Title: XP_005656706 prolargin, Sus scrofa

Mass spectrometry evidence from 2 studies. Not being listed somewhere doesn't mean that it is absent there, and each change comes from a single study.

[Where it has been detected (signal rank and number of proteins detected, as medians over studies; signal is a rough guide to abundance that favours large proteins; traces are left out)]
• adenohypophysis	#660 of 2600 (1 study)
• liver	#820 of 1500 (1 study)

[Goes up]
• adenohypophysis of 6-month-old pigs; GHR knockout vs wild type: 2.8× (n=4)